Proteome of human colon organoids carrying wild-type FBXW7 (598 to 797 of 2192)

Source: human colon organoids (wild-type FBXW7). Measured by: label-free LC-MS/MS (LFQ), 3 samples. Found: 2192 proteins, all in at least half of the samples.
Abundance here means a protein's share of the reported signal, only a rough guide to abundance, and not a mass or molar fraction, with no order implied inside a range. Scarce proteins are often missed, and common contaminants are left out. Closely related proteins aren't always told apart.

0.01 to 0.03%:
Aconitate hydratase, mitochondrial (ACO2); Cytosolic acyl coenzyme A thioester hydrolase (ACOT7); Low molecular weight phosphotyrosine protein phosphatase (ACP1); Beta-centractin (ACTR1B); Alpha-adducin (ADD1); Aminoacyl tRNA synthase complex-interacting multifunctional protein 1 (AIMP1); Adenylate kinase isoenzyme 1 (AK1); Aldo-keto reductase family 1 member B1 (AKR1B1); Aldo-keto reductase family 7 member A3 (AKR7A3); Aldehyde dehydrogenase, mitochondrial (ALDH2); Alpha-aminoadipic semialdehyde dehydrogenase (ALDH7A1); Alkaline phosphatase, placental type (ALPP/ALPG); Annexin A5 (ANXA5); AP-1 complex subunit beta-1 (AP1B1); AP-2 complex subunit beta (AP2B1); Apoptosis inhibitor 5 (API5); Coatomer subunit delta (ARCN1); ATP synthase F(1) complex subunit gamma, mitochondrial (ATP5F1C); V-type proton ATPase subunit G 1 (ATP6V1G1); B-cell receptor-associated protein 31 (BCAP31); Bcl-2-associated transcription factor 1 (BCLAF1).
Myc box-dependent-interacting protein 1 (BIN1); Transcription factor BTF3 (BTF3); Calumenin (CALU); Calpain-2 catalytic subunit (CAPN2); Caspase-3 (CASP3); Caspase-6 (CASP6); Calpastatin (CAST); Catalase (CAT); Cell cycle and apoptosis regulator protein 2 (CCAR2); CD99 antigen (CD99); Cell division control protein 42 homolog (CDC42); Coiled-coil-helix-coiled-coil-helix domain-containing protein 2 (CHCHD2/CHCHD2P9); Clathrin interactor 1 (CLINT1); Coatomer subunit zeta-1 (COPZ1); Citrate synthase, mitochondrial (CS); Casein kinase II subunit alpha (CSNK2A1/CSNK2A3); Casein kinase II subunit beta (CSNK2B); Catenin beta-1 (CTNNB1); Cullin-4A (CUL4A); Cytochrome b5 type B (CYB5B); CXXC motif containing zinc binding protein (CZIB).
Drebrin-like protein (DBNL); dCTP pyrophosphatase 1 (DCTPP1); DNA damage-binding protein 1 (DDB1); ATP-dependent RNA helicase DDX1 (DDX1); ATP-dependent RNA helicase DDX19A (DDX19A/DDX19B); Protein DEK (DEK); ATP-dependent RNA helicase DHX15 (DHX15); DnaJ homolog subfamily B member 1 (DNAJB1); Dynamin-2 (DNM2); Cytoplasmic dynein 1 light intermediate chain 2 (DYNC1LI2); Eukaryotic translation initiation factor 1 (EIF1); Eukaryotic translation initiation factor 2 subunit 3 (EIF2S3/EIF2S3B); Eukaryotic translation initiation factor 3 subunit I (EIF3I); Eukaryotic initiation factor 4A-III (EIF4A3); Eukaryotic translation initiation factor 4B (EIF4B); Gamma-enolase (ENO2); Alpha-endosulfine (ENSA); Band 4.1-like protein 1 (EPB41L1); Epidermal growth factor receptor kinase substrate 8-like protein 2 (EPS8L2); Phenylalanine--tRNA ligase alpha subunit (FARSA); Flap endonuclease 1 (FEN1).
Fumarate hydratase, mitochondrial (FH); Peptidyl-prolyl cis-trans isomerase FKBP2 (FKBP2); Far upstream element-binding protein 1 (FUBP1); RNA-binding protein FUS (FUS); UDP-glucose 4-epimerase (GALE); Galactose mutarotase (GALM); Glycine--tRNA ligase (GARS1); Trifunctional purine biosynthetic protein adenosine-3 (GART); Glutamine amidotransferase-like class 1 domain-containing protein 3, mitochondrial (GATD3); Glutamine--fructose-6-phosphate aminotransferase [isomerizing] 1 (GFPT1); Glutathione peroxidase 2 (GPX2); Glyoxylate reductase/hydroxypyruvate reductase (GRHPR); Hydroxyacyl-coenzyme A dehydrogenase, mitochondrial (HADH); Trifunctional enzyme subunit beta, mitochondrial (HADHB); Histone deacetylase 1 (HDAC1); Heme-binding protein 1 (HEBP1); Beta-hexosaminidase subunit alpha (HEXA); HLA class I histocompatibility antigen, A alpha chain (HLA-A); Heterogeneous nuclear ribonucleoprotein H3 (HNRNPH3); 15-hydroxyprostaglandin dehydrogenase [NAD(+)] (HPGD); Hypoxanthine-guanine phosphoribosyltransferase (HPRT1).
Heat shock protein 105 kDa (HSPH1); Insulin-like growth factor 2 mRNA-binding protein 2 (IGF2BP2); Importin-5 (IPO5); Importin-7 (IPO7); IST1 homolog (IST1); Jupiter microtubule associated homolog 2 (JPT2); Lysine--tRNA ligase (KARS1); Ladinin-1 (LAD1); LIM domain and actin-binding protein 1 (LIMA1); Lipoma-preferred partner (LPP); Leucine-rich repeat-containing protein 47 (LRRC47); U6 snRNA-associated Sm-like protein LSm2 (LSM2); U6 snRNA-associated Sm-like protein LSm8 (LSM8); Acyl-protein thioesterase 1 (LYPLA1); Protein mago nashi homolog (MAGOH/MAGOHB); Mesencephalic astrocyte-derived neurotrophic factor (MANF); Matrin-3 (MATR3); Protein MIX23 (MIX23); Neprilysin (MME); 3-mercaptopyruvate sulfurtransferase (MPST); Myosin-10 (MYH10).
Nucleosome assembly protein 1-like 1 (NAP1L1); Asparagine--tRNA ligase, cytoplasmic (NARS1); Nuclear autoantigenic sperm protein (NASP); Protein Niban 2 (NIBAN2); Omega-amidase NIT2 (NIT2); Nucleolar and coiled-body phosphoprotein 1 (NOLC1); Nucleolar protein 58 (NOP58); NSFL1 cofactor p47 (NSFL1C); Polyadenylate-binding protein 2 (PABPN1); Platelet-activating factor acetylhydrolase IB subunit beta (PAFAH1B1); Serine/threonine-protein kinase PAK 2 (PAK2); 28 kDa heat- and acid-stable phosphoprotein (PDAP1); Programmed cell death protein 10 (PDCD10); Programmed cell death protein 4 (PDCD4); Programmed cell death protein 6 (PDCD6); Pyridoxal-dependent decarboxylase domain-containing protein 1 (PDXDC1); Pescadillo homolog (PES1); ATP-dependent 6-phosphofructokinase, platelet type (PFKP); Phosphopentomutase (PGM2); Plakophilin-2 (PKP2); Plakophilin-3 (PKP3).
Inorganic pyrophosphatase 2, mitochondrial (PPA2); Protein phosphatase 1G (PPM1G); Serine/threonine-protein phosphatase PP1-alpha catalytic subunit (PPP1CA); Protein phosphatase 1 regulatory subunit 1B (PPP1R1B); Serine/threonine-protein phosphatase 2A catalytic subunit beta isoform (PPP2CB/PPP2CA); Pre-mRNA-processing factor 19 (PRPF19); Ribose-phosphate pyrophosphokinase 2 (PRPS2); Phosphoribosyl pyrophosphate synthase-associated protein 2 (PRPSAP2); Proteasome subunit beta type-3 (PSMB3); 26S proteasome regulatory subunit 7 (PSMC2); 26S proteasome regulatory subunit 6B (PSMC4); 26S proteasome regulatory subunit 10B (PSMC6); 26S proteasome non-ATPase regulatory subunit 1 (PSMD1); 26S proteasome non-ATPase regulatory subunit 14 (PSMD14); Prostaglandin reductase 1 (PTGR1); Poly(U)-binding-splicing factor PUF60 (PUF60); Glycogen phosphorylase, liver form (PYGL); Translationally-controlled tumor protein (Q9NXW1); Ras-related protein Rab-2A (RAB2A); UV excision repair protein RAD23 homolog B (RAD23B); DNA repair protein RAD50 (RAD50).
Ras-related protein Rap-1b (RAP1B/RAP1BL); Arginine--tRNA ligase, cytoplasmic (RARS1); Histone-binding protein RBBP4 (RBBP4); Serine hydrolase RBBP9 (RBBP9); Regulator of chromosome condensation (RCC1); Reticulocalbin-1 (RCN1); Aminopeptidase B (RNPEP); Replication protein A 70 kDa DNA-binding subunit (RPA1); Replication protein A 32 kDa subunit (RPA2); Large ribosomal subunit protein uL22 (RPL17); Large ribosomal subunit protein eL38 (RPL38); Small ribosomal subunit protein uS9 (RPS16); Small ribosomal subunit protein eS4, X isoform (RPS4X); Small ribosomal subunit protein eS6 (RPS6); RNA transcription, translation and transport factor protein (RTRAF); Specifically androgen-regulated gene protein (SARG); SAP domain-containing ribonucleoprotein (SARNP); Serine--tRNA ligase, cytoplasmic (SARS1); Protein scribble homolog (SCRIB); Splicing factor 3A subunit 1 (SF3A1); Splicing factor 3B subunit 1 (SF3B1).
Splicing factor 3B subunit 2 (SF3B2); Splicing factor 3B subunit 3 (SF3B3); SH3 domain-binding glutamic acid-rich-like protein 3 (SH3BGRL3); Serine hydroxymethyltransferase, mitochondrial (SHMT2); Amino acid transporter heavy chain SLC3A2 (SLC3A2); Small nuclear ribonucleoprotein-associated proteins B and B' (SNRPB/SNRPN); Small nuclear ribonucleoprotein E (SNRPE); Serine/arginine repetitive matrix protein 2 (SRRM2); Serrate RNA effector molecule homolog (SRRT); FACT complex subunit SSRP1 (SSRP1); START domain-containing protein 10 (STARD10); STE20/SPS1-related proline-alanine-rich protein kinase (STK39); Serine-threonine kinase receptor-associated protein (STRAP); Spermatid perinuclear RNA-binding protein (STRBP); Protein SGT1 homolog (SUGT1); Testin (TES); THUMP domain-containing protein 1 (THUMPD1); Transportin-1 (TNPO1); Tripeptidyl-peptidase 1 (TPP1); Tripartite motif-containing protein 16 (TRIM16); Thioredoxin reductase 1, cytoplasmic (TXNRD1).
Ubiquitin-fold modifier 1 (UFM1); Cytochrome b-c1 complex subunit 6, mitochondrial (UQCRH); Ubiquitin carboxyl-terminal hydrolase 14 (USP14); Ubiquitin carboxyl-terminal hydrolase 5 (USP5); Vesicle-associated membrane protein-associated protein B/C (VAPB); Valine--tRNA ligase (VARS1); Vacuolar protein sorting-associated protein 35 (VPS35); Visinin-like protein 1 (VSNL1); Tryptophan--tRNA ligase, cytoplasmic (WARS1); Xaa-Pro aminopeptidase 1 (XPNPEP1); Exportin-1 (XPO1).